APEX2 proximity labelling of ZFP36L1 versus GFP in human HEK293T cells

ZFP36L1 (also called TIS11B or BRF1) is a member of the TTP family of zinc-finger RNA-binding proteins that promote decay of AU-rich mRNAs. The mouse ZFP36L1 sequence was fused to the peroxidase APEX2 and expressed in HEK293T cells. Proteins biotinylated near the bait were captured with streptavidin and compared with a GFP-APEX2 control.

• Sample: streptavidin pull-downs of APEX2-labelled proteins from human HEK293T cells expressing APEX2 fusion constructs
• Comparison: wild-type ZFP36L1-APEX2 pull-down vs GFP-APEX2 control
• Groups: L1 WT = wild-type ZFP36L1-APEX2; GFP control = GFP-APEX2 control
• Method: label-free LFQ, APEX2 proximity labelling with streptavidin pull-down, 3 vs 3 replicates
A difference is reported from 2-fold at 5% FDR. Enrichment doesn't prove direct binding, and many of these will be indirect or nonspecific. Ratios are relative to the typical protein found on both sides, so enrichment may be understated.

Of 3752 proteins compared, 187 were enriched.

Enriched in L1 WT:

| gene | name | factor | consistent replicates |
| --- | --- | --- | --- |
| NYNRIN | Protein NYNRIN | 23x | 3/3 |
| AHNAK2 | Protein AHNAK2 | 16x | 3/3 |
| PIK3C2B | Phosphatidylinositol 4-phosphate 3-kinase C2 domain-containing subunit beta | 14x | 3/3 |
| CGN | Cingulin | 7.6x | 3/3 |
| NECTIN2 | Nectin-2 | 6.4x | 3/3 |
| DAGLB | Diacylglycerol lipase-beta | 5.6x | 3/3 |
| ZFYVE1 | Zinc finger FYVE domain-containing protein 1 | 5.4x | 3/3 |
| ALS2 | Alsin | 5.4x | 3/3 |
| KIF24 | Kinesin-like protein KIF24 | 5.3x | 3/3 |
| STAT2 | Signal transducer and activator of transcription 2 | 5.1x | 3/3 |
| GIGYF1 | GRB10-interacting GYF protein 1 | 5x | 3/3 |
| ESPNL | Espin-like protein | 4.6x | 3/3 |
| LSM1 | U6 snRNA-associated Sm-like protein LSm1 | 4.4x | 3/3 |
| ARMC9 | LisH domain-containing protein ARMC9 | 4.4x | 3/3 |
| DENND2B | DENN domain-containing protein 2B | 4.2x | 3/3 |
| LRIG2 | Leucine-rich repeats and immunoglobulin-like domains protein 2 | 4.1x | 3/3 |
| RBSN | Rabenosyn-5 | 4.1x | 3/3 |
| LSM14B | Protein LSM14 homolog B | 4x | 3/3 |
| CUL7 | Cullin-7 | 3.9x | 3/3 |
| CD81 | CD81 antigen | 3.9x | 3/3 |
| PPP1R13L | RelA-associated inhibitor | 3.6x | 3/3 |
| VPS8 | Vacuolar protein sorting-associated protein 8 homolog | 3.5x | 3/3 |
| AP1M1 | AP-1 complex subunit mu-1 | 3.4x | 3/3 |
| DCP1B | mRNA-decapping enzyme 1B | 3.4x | 3/3 |
| KHNYN | Protein KHNYN | 3.4x | 3/3 |
| HOOK2 | Protein Hook homolog 2 | 3.3x | 3/3 |
| VIPAS39 | Spermatogenesis-defective protein 39 homolog | 3.3x | 3/3 |
| TECPR1 | Tectonin beta-propeller repeat-containing protein 1 | 3.2x | 3/3 |
| MINK1 | Misshapen-like kinase 1 | 3.2x | 3/3 |
| WWP2 | NEDD4-like E3 ubiquitin-protein ligase WWP2 | 3.2x | 3/3 |
| UAP1L1 | UDP-N-acetylhexosamine pyrophosphorylase-like protein 1 | 3.2x | 3/3 |
| TRIM26 | Tripartite motif-containing protein 26 | 3.1x | 3/3 |
| NFATC4 | Nuclear factor of activated T-cells, cytoplasmic 4 | 3.1x | 3/3 |
| STK38 | Serine/threonine-protein kinase 38 | 3.1x | 3/3 |
| NBEAL2 | Neurobeachin-like protein 2 | 3.1x | 3/3 |
| TBKBP1 | TANK-binding kinase 1-binding protein 1 | 3.1x | 3/3 |
| ALPK1 | Alpha-protein kinase 1 | 3.1x | 2/2 |
| TLN2 | Talin-2 | 3x | 3/3 |
| IST1 | IST1 homolog | 3x | 3/3 |
| ZFYVE26 | Zinc finger FYVE domain-containing protein 26 | 3x | 3/3 |
| CNOT3 | CCR4-NOT transcription complex subunit 3 | 3x | 3/3 |
| ARHGEF40 | Rho guanine nucleotide exchange factor 40 | 3x | 3/3 |
| MYO1C | Unconventional myosin-Ic | 2.9x | 3/3 |
| NFKBIE | NF-kappa-B inhibitor epsilon | 2.9x | 3/3 |
| DCTN2 | Dynactin subunit 2 | 2.9x | 3/3 |
| CCDC9 | Coiled-coil domain-containing protein 9 | 2.9x | 3/3 |
| ACTC1/ACTG2/ACTA1/… | Actin, alpha cardiac muscle 1 | 2.9x | 3/3 |
| CNOT7 | CCR4-NOT transcription complex subunit 7 | 2.9x | 3/3 |
| LSM14A | Protein LSM14 homolog A | 2.9x | 3/3 |
| WDR81 | WD repeat-containing protein 81 | 2.8x | 3/3 |
| EIF3B | Eukaryotic translation initiation factor 3 subunit B | 2.8x | 3/3 |
| TMEM214 | Transmembrane protein 214 | 2.8x | 3/3 |
| ARHGAP1 | Rho GTPase-activating protein 1 | 2.8x | 3/3 |
| DLGAP4 | Disks large-associated protein 4 | 2.7x | 3/3 |
| ATG9A | Autophagy-related protein 9A | 2.7x | 3/3 |
| EIF4ENIF1 | Eukaryotic translation initiation factor 4E transporter | 2.7x | 3/3 |
| HECTD3 | E3 ubiquitin-protein ligase HECTD3 | 2.7x | 3/3 |
| CRMP1 | Dihydropyrimidinase-related protein 1 | 2.7x | 3/3 |
| IFT140 | Intraflagellar transport protein 140 homolog | 2.7x | 3/3 |
| ERBB2 | Receptor tyrosine-protein kinase erbB-2 | 2.7x | 3/3 |
| PLEKHM2 | Pleckstrin homology domain-containing family M member 2 | 2.6x | 3/3 |
| EDC3 | Enhancer of mRNA-decapping protein 3 | 2.6x | 3/3 |
| EVI5L | EVI5-like protein | 2.6x | 3/3 |
| SH2B2 | SH2B adapter protein 2 | 2.6x | 2/2 |
| BAIAP2 | BAR/IMD domain-containing adapter protein 2 | 2.6x | 3/3 |
| CNOT4 | CCR4-NOT transcription complex subunit 4 | 2.6x | 3/3 |
| EXOC3 | Exocyst complex component 3 | 2.6x | 3/3 |
| CORO7 | Coronin-7 | 2.5x | 3/3 |
| BCAP31 | B-cell receptor-associated protein 31 | 2.5x | 3/3 |
| EDC4 | Enhancer of mRNA-decapping protein 4 | 2.5x | 3/3 |
| STAT6 | Signal transducer and activator of transcription 6 | 2.5x | 3/3 |
| SNAP47 | Synaptosomal-associated protein 47 | 2.5x | 3/3 |
| PBDC1 | Protein PBDC1 | 2.5x | 3/3 |
| AP3S2 | AP-3 complex subunit sigma-2 | 2.5x | 3/3 |
| OTUD3 | OTU domain-containing protein 3 | 2.5x | 3/3 |
| PATL1 | Protein PAT1 homolog 1 | 2.5x | 3/3 |
| POLR1C | DNA-directed RNA polymerases I and III subunit RPAC1 | 2.5x | 3/3 |
| APBA2 | Amyloid-beta A4 precursor protein-binding family A member 2 | 2.5x | 3/3 |
| CRK | Adapter molecule crk | 2.4x | 3/3 |
| SNX33 | Sorting nexin-33 | 2.4x | 3/3 |
| MEAK7 | MTOR-associated protein MEAK7 | 2.4x | 3/3 |
| BABAM2 | BRISC and BRCA1-A complex member 2 | 2.4x | 3/3 |
| LRSAM1 | E3 ubiquitin-protein ligase LRSAM1 | 2.4x | 3/3 |
| CASC3 | Protein CASC3 | 2.4x | 3/3 |
| DBN1 | Drebrin | 2.4x | 3/3 |
| PAN2 | PAN2-PAN3 deadenylation complex catalytic subunit PAN2 | 2.4x | 3/3 |
| LZTS3 | Leucine zipper putative tumor suppressor 3 | 2.4x | 3/3 |
| ARFGAP2 | ADP-ribosylation factor GTPase-activating protein 2 | 2.4x | 3/3 |
| TOLLIP | Toll-interacting protein | 2.4x | 3/3 |
| TRIM71 | E3 ubiquitin-protein ligase TRIM71 | 2.4x | 3/3 |
| SSH2 | Protein phosphatase Slingshot homolog 2 | 2.4x | 3/3 |
| KIAA0513 | Uncharacterized protein KIAA0513 | 2.4x | 3/3 |
| ALDH7A1 | Alpha-aminoadipic semialdehyde dehydrogenase | 2.4x | 3/3 |
| ACO1 | Cytoplasmic aconitate hydratase | 2.4x | 3/3 |
| NFKBIB | NF-kappa-B inhibitor beta | 2.4x | 3/3 |
| R3HCC1 | R3H and coiled-coil domain-containing protein 1 | 2.4x | 3/3 |
| TSC1 | Hamartin | 2.4x | 3/3 |
| KRT8 | Keratin, type II cytoskeletal 8 | 2.4x | 3/3 |
| CCHCR1 | Coiled-coil alpha-helical rod protein 1 | 2.4x | 3/3 |
| IMPDH2 | Inosine-5'-monophosphate dehydrogenase 2 | 2.4x | 3/3 |
| GNL1 | Guanine nucleotide-binding protein-like 1 | 2.4x | 3/3 |
| CNOT11 | CCR4-NOT transcription complex subunit 11 | 2.4x | 3/3 |
| MYO18A | Unconventional myosin-XVIIIa | 2.4x | 3/3 |
| GNPDA1 | Glucosamine-6-phosphate deaminase 1 | 2.3x | 3/3 |
| FIG4 | Polyphosphoinositide phosphatase | 2.3x | 3/3 |
| VPS35L | VPS35 endosomal protein-sorting factor-like | 2.3x | 3/3 |
| WDR91 | WD repeat-containing protein 91 | 2.3x | 3/3 |
| CNNM2 | Metal transporter CNNM2 | 2.3x | 3/3 |
| TRIP10 | Cdc42-interacting protein 4 | 2.3x | 3/3 |
| RPS13 | Small ribosomal subunit protein uS15 | 2.3x | 3/3 |
| SYNGR2 | Synaptogyrin-2 | 2.3x | 3/3 |
| CNOT9 | CCR4-NOT transcription complex subunit 9 | 2.3x | 3/3 |
| PYM1 | Partner of Y14 and mago | 2.3x | 3/3 |
| SYNJ2 | Synaptojanin-2 | 2.3x | 3/3 |
| PEX14 | Peroxisomal membrane protein PEX14 | 2.3x | 3/3 |
| PTPN23 | Tyrosine-protein phosphatase non-receptor type 23 | 2.3x | 3/3 |
| TGFBRAP1 | Transforming growth factor-beta receptor-associated protein 1 | 2.3x | 3/3 |
| PPP1R13B | Apoptosis-stimulating of p53 protein 1 | 2.3x | 3/3 |
| KYAT3 | Kynurenine--oxoglutarate transaminase 3 | 2.3x | 3/3 |
| SH3GLB2 | Endophilin-B2 | 2.3x | 3/3 |
| ITSN1 | Intersectin-1 | 2.2x | 3/3 |
| RBPMS | RNA-binding protein with multiple splicing | 2.2x | 3/3 |
| YWHAB | 14-3-3 protein beta/alpha | 2.2x | 3/3 |
| DDX6 | Probable ATP-dependent RNA helicase DDX6 | 2.2x | 3/3 |
| FHOD1 | FH1/FH2 domain-containing protein 1 | 2.2x | 3/3 |
| FAM193B | Protein FAM193B | 2.2x | 3/3 |
| SNX29/SNX29P2 | Sorting nexin-29 | 2.2x | 3/3 |
| TUBGCP4 | Gamma-tubulin complex component 4 | 2.2x | 3/3 |
| POR | NADPH--cytochrome P450 reductase | 2.2x | 3/3 |
| CCDC93 | Coiled-coil domain-containing protein 93 | 2.2x | 3/3 |
| RAE1 | mRNA export factor RAE1 | 2.2x | 3/3 |
| FKBP15 | FK506-binding protein 15 | 2.2x | 3/3 |
| ACTN1 | Alpha-actinin-1 | 2.2x | 3/3 |
| CNOT10 | CCR4-NOT transcription complex subunit 10 | 2.2x | 3/3 |
| ACTN4 | Alpha-actinin-4 | 2.2x | 3/3 |
| ARHGAP12 | Rho GTPase-activating protein 12 | 2.2x | 3/3 |
| ANXA6 | Annexin A6 | 2.2x | 3/3 |
| TBC1D1 | TBC1 domain family member 1 | 2.2x | 3/3 |
| UPF2 | Regulator of nonsense transcripts 2 | 2.2x | 3/3 |
| RPS6KA1 | Ribosomal protein S6 kinase alpha-1 | 2.2x | 3/3 |
| PDCD4 | Programmed cell death protein 4 | 2.1x | 3/3 |
| RTCB | RNA-splicing ligase RtcB homolog | 2.1x | 3/3 |
| OPTN | Optineurin | 2.1x | 3/3 |
| PHLDB1 | Pleckstrin homology-like domain family B member 1 | 2.1x | 3/3 |
| INTS5 | Integrator complex subunit 5 | 2.1x | 3/3 |
| GGA2 | ADP-ribosylation factor-binding protein GGA2 | 2.1x | 3/3 |
| MOV10 | Helicase MOV-10 | 2.1x | 3/3 |
| EPPK1 | Epiplakin | 2.1x | 3/3 |
| SEC31A | Protein transport protein Sec31A | 2.1x | 3/3 |
| ZNF622 | Cytoplasmic 60S subunit biogenesis factor ZNF622 | 2.1x | 3/3 |
| PLEKHG2 | Pleckstrin homology domain-containing family G member 2 | 2.1x | 3/3 |
| USP10 | Ubiquitin carboxyl-terminal hydrolase 10 | 2.1x | 3/3 |
| UPF1 | Regulator of nonsense transcripts 1 | 2.1x | 3/3 |
| EFNB1 | Ephrin-B1 | 2.1x | 3/3 |
| GCC1 | GRIP and coiled-coil domain-containing protein 1 | 2.1x | 3/3 |
| SMG6 | Telomerase-binding protein EST1A | 2.1x | 3/3 |
| FMNL3 | Formin-like protein 3 | 2.1x | 3/3 |
| CPNE1 | Copine-1 | 2.1x | 3/3 |
| CNOT8 | CCR4-NOT transcription complex subunit 8 | 2.1x | 3/3 |
| WASH3P/WASH2P/WASHC1/… | Putative WAS protein family homolog 3 | 2.1x | 3/3 |
| MAP1S | Microtubule-associated protein 1S | 2.1x | 3/3 |
| FBLIM1 | Filamin-binding LIM protein 1 | 2.1x | 3/3 |
| BLOC1S5 | Biogenesis of lysosome-related organelles complex 1 subunit 5 | 2.1x | 3/3 |
| GAREM1 | GRB2-associated and regulator of MAPK protein 1 | 2.1x | 3/3 |
| YTHDF1 | YTH domain-containing family protein 1 | 2.1x | 3/3 |
| FAM193A | Protein FAM193A | 2.1x | 3/3 |
| GIT1 | ARF GTPase-activating protein GIT1 | 2.1x | 3/3 |
| ELP3 | Elongator complex protein 3 | 2.1x | 3/3 |
| ARHGEF6 | Rho guanine nucleotide exchange factor 6 | 2x | 3/3 |
| TRO | Trophinin | 2x | 3/3 |
| RABGEF1 | Rab5 GDP/GTP exchange factor | 2x | 3/3 |
| PSMC4 | 26S proteasome regulatory subunit 6B | 2x | 3/3 |
| LGALS3 | Galectin-3 | 2x | 3/3 |
| MVB12A | Multivesicular body subunit 12A | 2x | 3/3 |
| COQ8A | Atypical kinase COQ8A, mitochondrial | 2x | 3/3 |
| ADD2 | Beta-adducin | 2x | 3/3 |
| STK10 | Serine/threonine-protein kinase 10 | 2x | 3/3 |
| ANKRD13A | Ankyrin repeat domain-containing protein 13A | 2x | 3/3 |
| PPP1R12C | Protein phosphatase 1 regulatory subunit 12C | 2x | 3/3 |
| PRKD2 | Serine/threonine-protein kinase D2 | 2x | 3/3 |
| ABCF3 | ATP-binding cassette sub-family F member 3 | 2x | 3/3 |
| PPP1R9B | Neurabin-2 | 2x | 3/3 |
| VPS45 | Vacuolar protein sorting-associated protein 45 | 2x | 3/3 |
| SH3GL1 | Endophilin-A2 | 2x | 3/3 |
| CNOT1 | CCR4-NOT transcription complex subunit 1 | 2x | 3/3 |
| UBAP2L | Ubiquitin-associated protein 2-like | 2x | 3/3 |

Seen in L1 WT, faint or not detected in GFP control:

| gene | protein | replicates detected |
| --- | --- | --- |
| Zfp36l1 | mRNA decay activator protein ZFP36L1 | 3/3 |

Besides mRNA decay factors such as LSM1, LSM14A/B, DCP1B and GIGYF1, many enriched proteins belong to membranes and endosomes, including CD81, nectin-2, rabenosyn-5, VPS8 and AP1M1. Nuclear proteins tend to be lower than with the GFP control, which reaches the nucleus. The comparison therefore partly reflects where each bait is located.